Vacuolar protein sorting-associated protein 33B (Vps33b) in Rattus norvegicus

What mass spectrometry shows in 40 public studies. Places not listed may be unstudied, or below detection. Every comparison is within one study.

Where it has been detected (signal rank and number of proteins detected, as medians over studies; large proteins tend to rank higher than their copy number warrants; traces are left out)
- neurointermediate lobe of pituitary; #780 of 7400 (2 studies, 750 to 820)
- lateral septum; #800 of 3800 (1 study)
- frontal cortex; #1400 of 5800 (2 studies, 1400 to 1500)
- spinal cord; #1700 of 6200 (3 studies, 1600 to 2300)
- spleen; #1200 of 2600 (1 study)
- hippocampus; #1700 of 5200 (6 studies, 980 to 2900)
- medial prefrontal cortex; #1700 of 4500 (1 study)
- PC12 cells; #1200 of 1900 (1 study)
- cortical neurons; #1900 of 4700 (1 study)
- cerebellar white matter; #2000 of 4900 (1 study)
- heart; #2300 of 6400 (3 studies, 1800 to 4100)
- nucleus accumbens; #2300 of 5900 (2 studies, 1300 to 3400)
- INS-1 832/13 cells; #1800 of 3200 (1 study)
- cerebellum molecular layer; #2400 of 5100 (1 study)
- brain; #2000 of 3600 (4 studies, 1400 to 3200)
- medial amygdala; #2300 of 4500 (1 study)
- heart left ventricle; #2100 of 3400 (1 study)
- kidney; #3100 of 7300 (3 studies, 1400 to 4600)
- INS-1E cells; #3700 of 10000 (1 study)
- cardiomyocytes; #2800 of 5500 (1 study)
- NR8383 cells; #3000 of 6000 (1 study)
- liver; #2800 of 4900 (2 studies, 1100 to 4500)
- lung; #3300 of 6400 (2 studies, 1300 to 5200)
- spermatids; #2700 of 4200 (1 study)
- cultured neuronal cells; #3500 of 6300 (1 study)
- glomerulus; #3700 of 6200 (1 study)
- left ventricle; #3500 of 5400 (1 study)
- right ventricle; #3600 of 5300 (1 study)
- kidney tubules; #3800 of 5900 (1 study)
- bone marrow mesenchymal stromal cells; #5100 of 7300 (1 study)

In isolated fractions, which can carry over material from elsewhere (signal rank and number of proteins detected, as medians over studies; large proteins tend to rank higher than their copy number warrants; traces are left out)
- brain, synaptic vesicles; #210 of 3200 (1 study)
- frontal cortex, synaptosomes; #1400 of 6700 (1 study)
- INS-1E cells, cytoplasm; #1900 of 6800 (1 study)

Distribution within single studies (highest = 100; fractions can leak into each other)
- fractions of INS-1E cells: cytoplasm 100, whole 38, membranes 6, nucleus 5

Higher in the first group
- 7-day myotubes vs undifferentiated myoblasts [membrane-enriched fraction of rat L6 myoblast cell line differentiated into myotubes]: 1.4x (n=3)

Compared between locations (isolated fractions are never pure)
- synaptic vesicle fraction vs synaptosome fraction [Rattus norvegicus brain]: 3.3x higher (n=3)
- cytoplasm vs total lysate [Rattus norvegicus INS-1E cells]: 1.8x higher (n=3)
- membrane fraction vs total lysate [Rattus norvegicus INS-1E cells]: 7.2x lower (n=3)
- nucleus vs total lysate [Rattus norvegicus INS-1E cells]: 7.7x lower (n=3)